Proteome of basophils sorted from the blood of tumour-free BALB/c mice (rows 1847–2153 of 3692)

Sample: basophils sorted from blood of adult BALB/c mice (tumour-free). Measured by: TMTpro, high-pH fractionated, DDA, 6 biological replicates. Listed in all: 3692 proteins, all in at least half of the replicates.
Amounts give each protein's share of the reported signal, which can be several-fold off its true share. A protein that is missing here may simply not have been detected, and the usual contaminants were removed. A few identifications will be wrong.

1847. Sytl1, Synaptotagmin-like protein 1 — 50 ppm
1848. P2rx1, P2X purinoceptor 1 — 50 ppm
1849. Mad2l1, Mitotic spindle assembly checkpoint protein MAD2A — 50 ppm
1850. Eif6, Eukaryotic translation initiation factor 6 — 50 ppm
1851. Camk2g, Calcium/calmodulin-dependent protein kinase type II subunit gamma — 50 ppm
1852. Cmtr1, Cap-specific mRNA (nucleoside-2'-O-)-methyltransferase 1 — 50 ppm
1853. Gpsm1, G-protein-signaling modulator 1 — 50 ppm
1854. Traf3ip3, TRAF3-interacting JNK-activating modulator — 50 ppm
1855. Scaf4, SR-related and CTD-associated factor 4 — 50 ppm
1856. Snx27, Sorting nexin-27 — 50 ppm
1857. Prex1, Phosphatidylinositol 3,4,5-trisphosphate-dependent Rac exchanger 1 protein — 50 ppm
1858. Ndrg1, Protein NDRG1 — 50 ppm
1859. Ecpas, Proteasome adapter and scaffold protein ECM29 — 50 ppm
1860. Anpep, Aminopeptidase N — 50 ppm
1861. Ubqln1, Ubiquilin-1 — 50 ppm
1862. Umps, Uridine 5'-monophosphate synthase — 50 ppm
1863. Ppp2ca, Serine/threonine-protein phosphatase 2A catalytic subunit alpha isoform — 50 ppm
1864. Fli1, Friend leukemia integration 1 transcription factor — 49 ppm
1865. Rela, Transcription factor p65 — 49 ppm
1866. Ddrgk1, DDRGK domain-containing protein 1 — 49 ppm
1867. Mtx1, Metaxin-1 — 49 ppm
1868. Ncaph, Condensin complex subunit 2 — 49 ppm
1869. Rab43, Ras-related protein Rab-43 — 48 ppm
1870. Ptpre, Receptor-type tyrosine-protein phosphatase — 48 ppm
1871. Syne3, Nesprin-3 — 48 ppm
1872. Txnrd1, Thioredoxin reductase 1, cytoplasmic — 48 ppm
1873. Nek7, Serine/threonine-protein kinase Nek7 — 48 ppm
1874. S100a8, Protein S100-A8 — 48 ppm
1875. Plin2, Perilipin-2 — 48 ppm
1876. Dnajc7, DnaJ homolog subfamily C member 7 — 48 ppm
1877. Acaa1a, 3-ketoacyl-CoA thiolase A, peroxisomal — 48 ppm
1878. Csnk1a1, Casein kinase I isoform alpha — 48 ppm
1879. Atp5mk, ATP synthase F(0) complex subunit k, mitochondrial — 48 ppm
1880. Cstf2, Cleavage stimulation factor subunit 2 — 48 ppm
1881. Tfip11, Tuftelin-interacting protein 11 — 48 ppm
1882. Sp1, Transcription factor Sp1 — 48 ppm
1883. Tap2, Antigen peptide transporter 2 — 48 ppm
1884. B4galnt1, Beta-1,4 N-acetylgalactosaminyltransferase 1 — 48 ppm
1885. Rnf213, E3 ubiquitin-protein ligase RNF213 — 48 ppm
1886. Ptpn12, Tyrosine-protein phosphatase non-receptor type 12 — 48 ppm
1887. Dap, Death-associated protein 1 — 48 ppm
1888. Stoml2, Stomatin-like protein 2, mitochondrial — 48 ppm
1889. Acadsb, Short/branched chain specific acyl-CoA dehydrogenase, mitochondrial — 48 ppm
1890. Gna14, Guanine nucleotide-binding protein subunit alpha-14 — 47 ppm
1891. Cfdp1, Craniofacial development protein 1 — 47 ppm
1892. Wdr37, WD repeat-containing protein 37 — 47 ppm
1893. Smarca2, SWI/SNF related, matrix associated, actin dependent regulator of chromatin, subfamily a, member 2 — 47 ppm
1894. Ctr9, RNA polymerase-associated protein CTR9 homolog — 47 ppm
1895. Ccdc12, Coiled-coil domain-containing protein 12 — 47 ppm
1896. F5, Coagulation factor V — 47 ppm
1897. Sumo2, Small ubiquitin-related modifier 2 — 47 ppm
1898. Ass1, Argininosuccinate synthase — 47 ppm
1899. Hspa14, Heat shock 70 kDa protein 14 — 47 ppm
1900. Unc119, Protein unc-119 homolog A — 47 ppm
1901. Myg1, MYG1 exonuclease — 47 ppm
1902. Hydin, Hydrocephalus-inducing protein — 47 ppm
1903. Prkag1, 5'-AMP-activated protein kinase subunit gamma-1 — 47 ppm
1904. Prcp, Lysosomal Pro-X carboxypeptidase — 47 ppm
1905. Bax, Apoptosis regulator BAX — 47 ppm
1906. Epb41l2, Band 4.1-like protein 2 — 47 ppm
1907. Ube2z, Ubiquitin-conjugating enzyme E2 Z — 47 ppm
1908. Dgat1, Diacylglycerol O-acyltransferase 1 — 47 ppm
1909. Dock5, Dedicator of cytokinesis protein 5 — 47 ppm
1910. Sema4a, Semaphorin-4A — 47 ppm
1911. Gabpa, GA-binding protein alpha chain — 46 ppm
1912. Ufc1, Ubiquitin-fold modifier-conjugating enzyme 1 — 46 ppm
1913. Lamtor5, Ragulator complex protein LAMTOR5 — 46 ppm
1914. Rnf114, E3 ubiquitin-protein ligase RNF114 — 46 ppm
1915. Kifc5b, Kinesin-like protein — 46 ppm
1916. Jpt2, Jupiter microtubule associated homolog 2 — 46 ppm
1917. Cstdc5, Cystatin domain containing 5 — 46 ppm
1918. Slc39a7, Zinc transporter SLC39A7 — 46 ppm
1919. Srsf10, Serine/arginine-rich splicing factor 10 — 46 ppm
1920. Pmpca, Mitochondrial-processing peptidase subunit alpha — 46 ppm
1921. FAM120A, Constitutive coactivator of PPAR-gamma-like protein 1 — 46 ppm
1922. Plekhg5, Pleckstrin homology domain containing, family G (with RhoGef domain) member 5 — 46 ppm
1923. Rp2, Protein XRP2 — 46 ppm
1924. Abhd16a, Phosphatidylserine lipase ABHD16A — 46 ppm
1925. Gla, Alpha-galactosidase — 46 ppm
1926. Cavin2, Caveolae-associated protein 2 — 45 ppm
1927. Ufd1, Ubiquitin recognition factor in ER-associated degradation protein 1 — 45 ppm
1928. Tfg, TFG protein — 45 ppm
1929. Cers2, Ceramide synthase 2 — 45 ppm
1930. Golga3, Golgin A3 — 45 ppm
1931. Vps26b, Vacuolar protein sorting-associated protein 26B — 45 ppm
1932. Chmp1a, Charged multivesicular body protein 1a — 45 ppm
1933. Dnajc2, DnaJ homolog subfamily C member 2 — 45 ppm
1934. Gak, Cyclin-G-associated kinase — 45 ppm
1935. Nae1, NEDD8-activating enzyme E1 regulatory subunit — 45 ppm
1936. Ckb, Creatine kinase B-type — 45 ppm
1937. Ca1, Carbonic anhydrase 1 — 45 ppm
1938. Pdxdc1, Pyridoxal-dependent decarboxylase domain-containing protein 1 — 45 ppm
1939. Golph3, Golgi phosphoprotein 3 — 45 ppm
1940. Thoc2, THO complex subunit 2 — 45 ppm
1941. Cdc40, Pre-mRNA-processing factor 17 — 45 ppm
1942. Chn2, Chimaerin — 44 ppm
1943. Ric8a, Chaperone Ric-8A — 44 ppm
1944. Pef1, Peflin — 44 ppm
1945. Pycard, Apoptosis-associated speck-like protein containing a CARD — 44 ppm
1946. Htatip2, Oxidoreductase HTATIP2 — 44 ppm
1947. Cert1, Ceramide transfer protein — 44 ppm
1948. Ubxn4, UBX domain-containing protein 4 — 44 ppm
1949. Fxyd5, FXYD domain-containing ion transport regulator 5 — 44 ppm
1950. Slc44a2, Choline transporter-like protein 2 — 44 ppm
1951. Ncor1, Nuclear receptor corepressor 1 — 44 ppm
1952. Ccdc47, PAT complex subunit CCDC47 — 44 ppm
1953. Naxe, NAD(P)H-hydrate epimerase — 44 ppm
1954. Srpra, Signal recognition particle receptor subunit alpha — 44 ppm
1955. Ppig, Peptidyl-prolyl cis-trans isomerase G — 44 ppm
1956. Nup88, Nuclear pore complex protein Nup88 — 44 ppm
1957. Spr, Sepiapterin reductase — 44 ppm
1958. Btf3l4, Transcription factor BTF3 homolog 4 — 44 ppm
1959. Gbp2, Guanylate-binding protein 2 — 44 ppm
1960. Phpt1, 14 kDa phosphohistidine phosphatase — 44 ppm
1961. Mtarc2, Mitochondrial amidoxime reducing component 2 — 44 ppm
1962. B2m, Beta-2-microglobulin — 44 ppm
1963. Ms4a2, High affinity immunoglobulin epsilon receptor subunit beta — 44 ppm
1964. Bid, BH3-interacting domain death agonist — 44 ppm
1965. Tomm5, Mitochondrial import receptor subunit TOM5 homolog — 44 ppm
1966. Snrpd1, Small nuclear ribonucleoprotein Sm D1 — 44 ppm
1967. Ncln, BOS complex subunit NCLN — 44 ppm
1968. Uqcr10, Cytochrome b-c1 complex subunit 9 — 44 ppm
1969. Tnpo3, Transportin-3 — 44 ppm
1970. Rala, Ras-related protein Ral-A — 44 ppm
1971. Pdcl3, Phosducin-like protein 3 — 44 ppm
1972. Tram1, Translocating chain-associated membrane protein 1 — 44 ppm
1973. Cul3, Cullin-3 — 44 ppm
1974. Zmpste24, CAAX prenyl protease 1 homolog — 43 ppm
1975. Vps35l, VPS35 endosomal protein-sorting factor-like — 43 ppm
1976. Srsf9, Serine/arginine-rich splicing factor 9 — 43 ppm
1977. Rab8b, Ras-related protein Rab-8B — 43 ppm
1978. Napg, Gamma-soluble NSF attachment protein — 43 ppm
1979. Glrx, Glutaredoxin-1 — 43 ppm
1980. Erlin2, Erlin-2 — 43 ppm
1981. Ctnnbl1, Beta-catenin-like protein 1 — 43 ppm
1982. Glipr2, Golgi-associated plant pathogenesis-related protein 1 — 43 ppm
1983. Baz1a, Bromodomain adjacent to zinc finger domain protein 1A — 43 ppm
1984. Rprd1b, Regulation of nuclear pre-mRNA domain-containing protein 1B — 43 ppm
1985. Igtp, Immunity-related GTPase family M protein 3 — 43 ppm
1986. Ppp4r3a, SMEK homolog 1 — 43 ppm
1987. Hnrnph3, Heterogeneous nuclear ribonucleoprotein H3 — 43 ppm
1988. Tpp1, Tripeptidyl-peptidase 1 — 43 ppm
1989. Sec63, Translocation protein SEC63 homolog — 42 ppm
1990. Aqr, RNA helicase aquarius — 42 ppm
1991. Hdc, Histidine decarboxylase — 42 ppm
1992. Pdcd6, Programmed cell death protein 6 — 42 ppm
1993. Rassf5, Ras association domain-containing protein 5 — 42 ppm
1994. Spcs1, Signal peptidase complex subunit 1 — 42 ppm
1995. Ctps1, CTP synthase 1 — 42 ppm
1996. Crkl, Crk-like protein — 42 ppm
1997. Mad1l1, Mitotic spindle assembly checkpoint protein MAD1 — 42 ppm
1998. Eloa, Elongin-A — 42 ppm
1999. Mpc2, Mitochondrial pyruvate carrier 2 — 42 ppm
2000. Rfc4, Replication factor C (activator 1) 4 — 42 ppm
2001. Stx4, Syntaxin-4 — 42 ppm
2002. Arhgap30, Rho GTPase-activating protein 30 — 42 ppm
2003. Rragc, Ras-related GTP-binding protein C — 42 ppm
2004. Farsa, Phenylalanine--tRNA ligase alpha subunit — 42 ppm
2005. Atp8a1, Phospholipid-transporting ATPase IA — 42 ppm
2006. Csnk1d, non-specific serine/threonine protein kinase — 42 ppm
2007. Rcn2, Reticulocalbin-2 — 42 ppm
2008. Amdhd2, N-acetylglucosamine-6-phosphate deacetylase — 42 ppm
2009. Rab19, Ras-related protein Rab-19 — 41 ppm
2010. Zc3h11a, Zinc finger CCCH domain-containing protein 11A — 41 ppm
2011. Pi4ka, Phosphatidylinositol 4-kinase alpha — 41 ppm
2012. Xpo7, Exportin 7 — 41 ppm
2013. Cpq, Carboxypeptidase Q — 41 ppm
2014. Pbxip1, Pre-B-cell leukemia transcription factor-interacting protein 1 — 41 ppm
2015. Gmppb, Mannose-1-phosphate guanylyltransferase catalytic subunit beta — 41 ppm
2016. Copz1, Coatomer subunit zeta-1 — 41 ppm
2017. Lrch4, Leucine-rich repeat and calponin homology domain-containing protein 4 — 41 ppm
2018. Prpsap1, Phosphoribosyl pyrophosphate synthetase-associated protein 1 — 41 ppm
2019. Trappc8, Trafficking protein particle complex 8 — 41 ppm
2020. Dusp3, Dual specificity protein phosphatase — 41 ppm
2021. Matk, Megakaryocyte-associated tyrosine-protein kinase — 41 ppm
2022. Nhlrc2, NHL repeat-containing protein 2 — 41 ppm
2023. Wdr44, WD repeat-containing protein 44 — 41 ppm
2024. Rad50, DNA repair protein RAD50 — 40 ppm
2025. Golga5, Golgin subfamily A member 5 — 40 ppm
2026. Vamp2, Vesicle-associated membrane protein 2 — 40 ppm
2027. Sppl2a, Signal peptide peptidase-like 2A — 40 ppm
2028. Skap1, Src kinase-associated phosphoprotein 1 — 40 ppm
2029. Mia2, Melanoma inhibitory activity protein 2 — 40 ppm
2030. Osbpl5, Oxysterol-binding protein — 40 ppm
2031. Impa2, Inositol monophosphatase 2 — 40 ppm
2032. Dnajc13, DnaJ heat shock protein family (Hsp40) member C13 — 40 ppm
2033. Galnt1, Polypeptide N-acetylgalactosaminyltransferase 1 — 40 ppm
2034. QNG1, Queuosine 5'-phosphate N-glycosylase/hydrolase — 40 ppm
2035. Tjp2, Tight junction protein 2 — 40 ppm
2036. Gstm5, Glutathione S-transferase Mu 5 — 40 ppm
2037. Man2a1, Alpha-mannosidase 2 — 40 ppm
2038. Ngly1, Peptide-N(4)-(N-acetyl-beta-glucosaminyl)asparagine amidase — 40 ppm
2039. Clec16a, Protein CLEC16A — 40 ppm
2040. Gga1, ADP-ribosylation factor-binding protein GGA1 — 40 ppm
2041. Lsm8, U6 snRNA-associated Sm-like protein LSm8 — 40 ppm
2042. Nedd9, Enhancer of filamentation 1 — 40 ppm
2043. Mettl26, Methyltransferase-like 26 — 40 ppm
2044. Selenoh, Selenoprotein H — 40 ppm
2045. Kat7, Histone acetyltransferase — 40 ppm
2046. Klc1, Kinesin light chain — 40 ppm
2047. Prg4, Proteoglycan 4 — 40 ppm
2048. Crnkl1, Crooked neck-like protein 1 — 40 ppm
2049. Ufl1, E3 UFM1-protein ligase 1 — 39 ppm
2050. Ifi35, Interferon-induced 35 kDa protein homolog — 39 ppm
2051. Tle3, Transducin-like enhancer protein 3 — 39 ppm
2052. Eci2, Enoyl-CoA delta isomerase 2 — 39 ppm
2053. Eif4g2, Eukaryotic translation initiation factor 4 gamma 2 — 39 ppm
2054. Acsl4, Long-chain-fatty-acid--CoA ligase 4 — 39 ppm
2055. Arfgap2, ADP-ribosylation factor GTPase-activating protein 2 — 39 ppm
2056. Nfkb1, Nuclear factor NF-kappa-B p105 subunit — 39 ppm
2057. Pycr3, Pyrroline-5-carboxylate reductase 3 — 39 ppm
2058. Cirbp, Cold-inducible RNA-binding protein — 39 ppm
2059. Exoc4, Exocyst complex component 4 — 39 ppm
2060. Dnajc10, DnaJ homolog subfamily C member 10 — 39 ppm
2061. Sptlc2, Serine palmitoyltransferase 2 — 39 ppm
2062. Tiam1, T cell lymphoma invasion and metastasis 1 — 39 ppm
2063. Serpinc1, Antithrombin-III — 39 ppm
2064. Irak4, Interleukin-1 receptor-associated kinase 4 — 39 ppm
2065. Hspa1b, Heat shock 70 kDa protein 1B — 39 ppm
2066. Nck1, SH2/SH3 adapter protein Nck1 — 39 ppm
2067. Tbc1d10c, Carabin — 39 ppm
2068. Cst7, Cystatin-F — 39 ppm
2069. Dnah10, Dynein, axonemal, heavy chain 10 — 39 ppm
2070. Fip1l1, Pre-mRNA 3'-end-processing factor FIP1 — 39 ppm
2071. Ndufs3, NADH dehydrogenase [ubiquinone] iron-sulfur protein 3, mitochondrial — 39 ppm
2072. Cpsf1, Cleavage and polyadenylation specificity factor subunit 1 — 39 ppm
2073. Psat1, Phosphoserine aminotransferase — 39 ppm
2074. Hccs, Holocytochrome c-type synthase — 39 ppm
2075. Dhrs7, Dehydrogenase/reductase 7 — 39 ppm
2076. Rnf13, E3 ubiquitin-protein ligase RNF13 — 38 ppm
2077. Cdk11b, Cyclin-dependent kinase 11B — 38 ppm
2078. Mob4, MOB-like protein phocein — 38 ppm
2079. Atg3, Ubiquitin-like-conjugating enzyme ATG3 — 38 ppm
2080. Coq9, Ubiquinone biosynthesis protein COQ9, mitochondrial — 38 ppm
2081. Agap2, Arf-GAP with GTPase, ANK repeat and PH domain-containing protein 2 — 38 ppm
2082. As3mt, Arsenite methyltransferase — 38 ppm
2083. Plxdc2, Plexin domain-containing protein 2 — 38 ppm
2084. Chmp3, Charged multivesicular body protein 3 — 38 ppm
2085. Pof1b, Protein POF1B — 38 ppm
2086. Ep300, Histone acetyltransferase p300 — 38 ppm
2087. Sf3b4, Splicing factor 3B subunit 4 — 38 ppm
2088. Pcbd2, 4a-hydroxytetrahydrobiopterin dehydratase — 38 ppm
2089. Gfus, GDP-L-fucose synthase — 38 ppm
2090. Wapl, Wings apart-like protein homolog — 38 ppm
2091. Iws1, Protein IWS1 homolog — 38 ppm
2092. Pkp1, Plakophilin-1 — 38 ppm
2093. Tra2a, Transformer-2 protein homolog alpha — 38 ppm
2094. Tbc1d2b, TBC1 domain family member 2B — 38 ppm
2095. Sbf1, Myotubularin-related protein 5 — 38 ppm
2096. Nup54, Nuclear pore complex protein Nup54 — 38 ppm
2097. Chmp2b, Charged multivesicular body protein 2b — 38 ppm
2098. Itprip, Inositol 1,4,5-trisphosphate receptor-interacting protein — 38 ppm
2099. Gata2, Endothelial transcription factor GATA-2 — 38 ppm
2100. Pik3cg, Phosphatidylinositol 4,5-bisphosphate 3-kinase catalytic subunit gamma isoform — 38 ppm
2101. Saa3, Serum amyloid A-3 protein — 38 ppm
2102. Mfap1b, Microfibrillar-associated protein 1B — 38 ppm
2103. Txn2, Thioredoxin, mitochondrial — 37 ppm
2104. Fgd3, FYVE, RhoGEF and PH domain-containing protein 3 — 37 ppm
2105. Ndufs5, NADH dehydrogenase [ubiquinone] iron-sulfur protein 5 — 37 ppm
2106. Trrap, Transformation/transcription domain-associated protein — 37 ppm
2107. Rock2, Rho-associated protein kinase 2 — 37 ppm
2108. Pik3r1, Phosphatidylinositol 3-kinase regulatory subunit alpha — 37 ppm
2109. Pon3, Serum paraoxonase/lactonase 3 — 37 ppm
2110. Pak1ip1, p21-activated protein kinase-interacting protein 1 — 37 ppm
2111. Polr2h, DNA-directed RNA polymerases I, II, and III subunit RPABC3 — 37 ppm
2112. Acp6, Lysophosphatidic acid phosphatase type 6 — 37 ppm
2113. Pla2g4a, Cytosolic phospholipase A2 — 37 ppm
2114. Trappc5, Trafficking protein particle complex subunit 5 — 37 ppm
2115. Agps, Alkylglycerone-phosphate synthase — 37 ppm
2116. Gosr2, Golgi SNAP receptor complex member 2 — 37 ppm
2117. Ndufa12, NADH dehydrogenase [ubiquinone] 1 alpha subcomplex subunit 12 — 37 ppm
2118. Tsnax, Translin-associated protein X — 37 ppm
2119. Rae1, mRNA export factor — 37 ppm
2120. Brd3, Bromodomain-containing protein 3 — 37 ppm
2121. Nedd8, Ubiquitin-like protein NEDD8 — 37 ppm
2122. Babam1, BRISC and BRCA1-A complex member 1 — 37 ppm
2123. Sirpa, Tyrosine-protein phosphatase non-receptor type substrate 1 — 37 ppm
2124. Ndufab1, Acyl carrier protein, mitochondrial — 37 ppm
2125. Ctbs, Di-N-acetylchitobiase — 37 ppm
2126. Cnpy3, Protein canopy homolog 3 — 37 ppm
2127. Arhgap15, Rho GTPase-activating protein 15 — 37 ppm
2128. Htra2, Serine protease HTRA2, mitochondrial — 37 ppm
2129. Ppwd1, Peptidylprolyl isomerase domain and WD repeat-containing protein 1 — 37 ppm
2130. Galk2, N-acetylgalactosamine kinase — 37 ppm
2131. Atp6v1d, V-type proton ATPase subunit D — 36 ppm
2132. Stat3, Signal transducer and activator of transcription 3 — 36 ppm
2133. Cpsf2, Cleavage and polyadenylation specificity factor subunit 2 — 36 ppm
2134. Mtap, S-methyl-5'-thioadenosine phosphorylase — 36 ppm
2135. Glul, Glutamine synthetase — 36 ppm
2136. Dhx16, Pre-mRNA-splicing factor ATP-dependent RNA helicase DHX16 — 36 ppm
2137. Ncapd2, Condensin complex subunit 1 — 36 ppm
2138. Pin4, Peptidyl-prolyl cis-trans isomerase NIMA-interacting 4 — 36 ppm
2139. Rbm15, RNA-binding protein 15 — 36 ppm
2140. Prrc1, Protein PRRC1 — 36 ppm
2141. Pzp, Pregnancy zone protein — 36 ppm
2142. Stag1, Cohesin subunit SA-1 — 36 ppm
2143. Slc25a24, Mitochondrial adenyl nucleotide antiporter SLC25A24 — 36 ppm
2144. Pbdc1, Protein PBDC1 — 36 ppm
2145. Dhfr, Dihydrofolate reductase — 36 ppm
2146. Sirt2, NAD-dependent protein deacetylase sirtuin-2 — 36 ppm
2147. Eif1, Eukaryotic translation initiation factor 1 — 36 ppm
2148. Sf3b6, Splicing factor 3B subunit 6 — 36 ppm
2149. Srsf11, Serine and arginine-rich splicing factor 11 — 36 ppm
2150. Slc7a5, Large neutral amino acids transporter small subunit 1 — 36 ppm
2151. Uchl3, Ubiquitin carboxyl-terminal hydrolase isozyme L3 — 35 ppm
2152. Wbp11, WW domain-binding protein 11 — 35 ppm
2153. Sipa1, Signal-induced proliferation-associated protein 1 — 35 ppm